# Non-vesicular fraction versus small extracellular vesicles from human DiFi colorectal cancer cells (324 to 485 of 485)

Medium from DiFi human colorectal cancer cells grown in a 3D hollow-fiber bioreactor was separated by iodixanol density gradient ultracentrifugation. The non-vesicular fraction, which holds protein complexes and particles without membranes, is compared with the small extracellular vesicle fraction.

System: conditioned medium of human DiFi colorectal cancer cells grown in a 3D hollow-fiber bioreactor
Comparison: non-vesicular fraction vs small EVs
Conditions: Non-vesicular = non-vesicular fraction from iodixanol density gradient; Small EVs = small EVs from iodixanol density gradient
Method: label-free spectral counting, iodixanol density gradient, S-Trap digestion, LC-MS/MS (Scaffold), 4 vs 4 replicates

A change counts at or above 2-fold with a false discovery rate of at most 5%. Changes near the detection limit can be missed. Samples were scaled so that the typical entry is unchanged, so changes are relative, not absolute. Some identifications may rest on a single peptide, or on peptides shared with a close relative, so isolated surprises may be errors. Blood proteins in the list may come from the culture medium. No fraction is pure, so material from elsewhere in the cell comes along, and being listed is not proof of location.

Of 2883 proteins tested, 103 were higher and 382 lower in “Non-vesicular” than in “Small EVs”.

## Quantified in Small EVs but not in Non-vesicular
Gene name	Protein name	Replicates detected
PRDX5	Peroxiredoxin-5, mitochondrial	4/4
ENTPD2	Ectonucleoside triphosphate diphosphohydrolase 2	4/4
FYN	Tyrosine-protein kinase Fyn	4/4
TUBA1A	Tubulin alpha-1A chain	4/4
ITGB6	Integrin beta-6	4/4
RAP1A	Ras-related protein Rap-1A	4/4
ITGA3	Integrin alpha-3	4/4
ARF6	ADP-ribosylation factor 6	4/4
ANKH	Mineralization regulator ANKH	4/4
ANXA7	Annexin A7	4/4
PTPRJ	Receptor-type tyrosine-protein phosphatase eta	4/4
GPRC5A	Retinoic acid-induced protein 3	4/4
AP1B1	AP-1 complex subunit beta-1	4/4
RAB5C	Ras-related protein Rab-5C	4/4
VPS28	Vacuolar protein sorting-associated protein 28 homolog	4/4
GNA11	Guanine nucleotide-binding protein subunit alpha-11	4/4
VPS37B	Vacuolar protein sorting-associated protein 37B	4/4
ENPP1	Ectonucleotide pyrophosphatase/phosphodiesterase family member 1	4/4
AP2A2	AP-2 complex subunit alpha-2	4/4
ABCC3	ATP-binding cassette sub-family C member 3	4/4
ITGA5	Integrin alpha-5	4/4
AFDN	Afadin	4/4
CPNE1	Copine-1	4/4
DTX2	Probable E3 ubiquitin-protein ligase DTX2	4/4
RAB35	Ras-related protein Rab-35	4/4
SHC1	SHC-transforming protein 1	4/4
CTNND1	Catenin delta-1	4/4
PLCD1	1-phosphatidylinositol 4,5-bisphosphate phosphodiesterase delta-1	4/4
IGSF8	Immunoglobulin superfamily member 8	4/4
RHOG	Rho-related GTP-binding protein RhoG	4/4
MYO6	Unconventional myosin-VI	4/4
ARF5	ADP-ribosylation factor 5	4/4
GNA13	Guanine nucleotide-binding protein subunit alpha-13	4/4
ERBB3	Receptor tyrosine-protein kinase erbB-3	4/4
EPB41L1	Band 4.1-like protein 1	4/4
STXBP3	Syntaxin-binding protein 3	4/4
ACE2	Angiotensin-converting enzyme 2	4/4
PFN1	Profilin-1	4/4
RAB1B	Ras-related protein Rab-1B	4/4
ATP8B1	Phospholipid-transporting ATPase IC	4/4
CLTC	Clathrin heavy chain 1	4/4
DSG2	Desmoglein-2	4/4
CDC42BPB	Serine/threonine-protein kinase MRCK beta	4/4
EPHA2	Ephrin type-A receptor 2	4/4
EPB41L5	Band 4.1-like protein 5	4/4
PLCD3	1-phosphatidylinositol 4,5-bisphosphate phosphodiesterase delta-3	4/4
NRAS	GTPase NRas	4/4
CA12	Carbonic anhydrase 12	4/4
MST1R	Macrophage-stimulating protein receptor	4/4
CHMP2A	Charged multivesicular body protein 2a	4/4
ECE1	Endothelin-converting enzyme 1	4/4
ADAM17	Disintegrin and metalloproteinase domain-containing protein 17	4/4
CHMP5	Charged multivesicular body protein 5	4/4
PLEK2	Pleckstrin-2	4/4
RHOB	Rho-related GTP-binding protein RhoB	4/4
SEPTIN2	Septin-2	4/4
HSPH1	Heat shock protein 105 kDa	4/4
MET	Hepatocyte growth factor receptor	4/4
DDAH1	N(G),N(G)-dimethylarginine dimethylaminohydrolase 1	4/4
SCARB1	Scavenger receptor class B member 1	4/4
LRRC1	Leucine-rich repeat-containing protein 1	4/4
CIB1	Calcium and integrin-binding protein 1	4/4
CLIC1	Chloride intracellular channel protein 1	4/4
PTPRD	Receptor-type tyrosine-protein phosphatase delta	4/4
VCL	Vinculin	4/4
TAGLN2	Transgelin-2	4/4
EFNB1	Ephrin-B1	4/4
GNAQ	Guanine nucleotide-binding protein G(q) subunit alpha	4/4
SERINC5	Serine incorporator 5	4/4
ABCC1	Multidrug resistance-associated protein 1	4/4
PEBP1	Phosphatidylethanolamine-binding protein 1	4/4
SEPTIN7	Septin-7	4/4
AKR1C3	Aldo-keto reductase family 1 member C3	4/4
DLG3	Disks large homolog 3	4/4
INSR	Insulin receptor	4/4
SNX33	Sorting nexin-33	4/4
BAIAP2L1	BAR/IMD domain-containing adapter protein 2-like 1	4/4
TMPRSS4	Transmembrane protease serine 4	4/4
MUC2	Mucin-2	4/4
KRAS	GTPase KRas	4/4
GRB7	Growth factor receptor-bound protein 7	4/4
FABP5	Fatty acid-binding protein 5	4/4
DDAH2	Putative hydrolase DDAH2	4/4
PLXNA1	Plexin-A1	4/4
FOLR1	Folate receptor alpha	4/4
TSPAN15	Tetraspanin-15	4/4
PLCG1	1-phosphatidylinositol 4,5-bisphosphate phosphodiesterase gamma-1	4/4
STX4	Syntaxin-4	4/4
RUVBL1	RuvB-like 1	4/4
PTPRK	Receptor-type tyrosine-protein phosphatase kappa	4/4
ADAM15	Disintegrin and metalloproteinase domain-containing protein 15	4/4
RAB10	Ras-related protein Rab-10	4/4
DNASE1L1	Deoxyribonuclease-1-like 1	4/4
ATP9A	Probable phospholipid-transporting ATPase IIA	4/4
ANXA5	Annexin A5	4/4
RAB8A	Ras-related protein Rab-8A	4/4
CDC42BPA	Serine/threonine-protein kinase MRCK alpha	4/4
CD276	CD276 antigen	4/4
ATIC	Bifunctional purine biosynthesis protein ATIC	4/4
LYPD8	Ly6/PLAUR domain-containing protein 8	4/4
MVB12A	Multivesicular body subunit 12A	4/4
ZDHHC20	Palmitoyltransferase ZDHHC20	4/4
SERPINH1	Serpin H1	4/4
SNAP23	Synaptosomal-associated protein 23	4/4
SLC5A6	Sodium-dependent multivitamin transporter	4/4
HLA-A	HLA class I histocompatibility antigen, A alpha chain	4/4
PPP2R1A	Serine/threonine-protein phosphatase 2A 65 kDa regulatory subunit A alpha isoform	4/4
RAB2A	Ras-related protein Rab-2A	4/4
PGAM1	Phosphoglycerate mutase 1	4/4
WDR1	WD repeat-containing protein 1	4/4
SPINT1	Kunitz-type protease inhibitor 1	4/4
MPP7	MAGUK p55 subfamily member 7	4/4
UGDH	UDP-glucose 6-dehydrogenase	4/4
PRDX2	Peroxiredoxin-2	4/4
SEPTIN9	Septin-9	4/4
RHBDF1	Inactive rhomboid protein 1	4/4
NPTN	Neuroplastin	4/4
MITD1	MIT domain-containing protein 1	4/4
PRDX6	Peroxiredoxin-6	4/4
ALDOC	Fructose-bisphosphate aldolase C	4/4
TOLLIP	Toll-interacting protein	4/4
CEACAM7	Cell adhesion molecule CEACAM7	4/4
CBLB	E3 ubiquitin-protein ligase CBL-B	4/4
NEDD4L	E3 ubiquitin-protein ligase NEDD4-like	4/4
DNAJA1	DnaJ homolog subfamily A member 1	4/4
CPD	Carboxypeptidase D	4/4
CAB39	Calcium-binding protein 39	4/4
PGD	6-phosphogluconate dehydrogenase, decarboxylating	4/4
CHMP4B	Charged multivesicular body protein 4b	4/4
GSTP1	Glutathione S-transferase P	4/4
LMAN2	Vesicular integral-membrane protein VIP36	4/4
STIP1	Stress-induced-phosphoprotein 1	4/4
CRK	Adapter molecule crk	4/4
CPNE2	Copine-2	4/4
VPS4A	Vacuolar protein sorting-associated protein 4A	4/4
RTKN	Rhotekin	4/4
TOM1L1	TOM1-like protein 1	4/4
RAB14	Ras-related protein Rab-14	4/4
VSNL1	Visinin-like protein 1	4/4
MPZL1	Myelin protein zero-like protein 1	4/4
CYRIB	CYFIP-related Rac1 interactor B	4/4
POF1B	Protein POF1B	4/4
STK24	Serine/threonine-protein kinase 24	4/4
SMPDL3B	Acid sphingomyelinase-like phosphodiesterase 3b	4/4
PTPRG	Receptor-type tyrosine-protein phosphatase gamma	4/4
ANO6	Anoctamin-6	4/4
TJP1	Tight junction protein 1	4/4
RUVBL2	RuvB-like 2	4/4
TYK2	Non-receptor tyrosine-protein kinase TYK2	4/4
NAPA	Alpha-soluble NSF attachment protein	4/4
ANXA1	Annexin A1	4/4
ARHGDIA	Rho GDP-dissociation inhibitor 1	4/4
LRRC57	Leucine-rich repeat-containing protein 57	4/4
HGS	Hepatocyte growth factor-regulated tyrosine kinase substrate	4/4
RP2	Protein XRP2	4/4
CANX	Calnexin	4/4
RAB5A	Ras-related protein Rab-5A	4/4
NCK2	Cytoplasmic protein NCK2	4/4
EIF5A	Eukaryotic translation initiation factor 5A-1	4/4
GDPD5	Glycerophosphodiester phosphodiesterase domain-containing protein 5	4/4
DNAJA2	DnaJ homolog subfamily A member 2	4/4
LCK	Tyrosine-protein kinase Lck	4/4